**Oryza sativa Mitochondrial import inner membrane translocase subunit (Os03g0825400)**

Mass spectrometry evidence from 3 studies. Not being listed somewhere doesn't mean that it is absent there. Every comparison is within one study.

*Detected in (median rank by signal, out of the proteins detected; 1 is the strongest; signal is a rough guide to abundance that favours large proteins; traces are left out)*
- cultured cells | no. 1100 of 1900 (1 study)
- seedling | no. 2100 of 4200 (1 study)
- seed | no. 3500 of 6000 (1 study)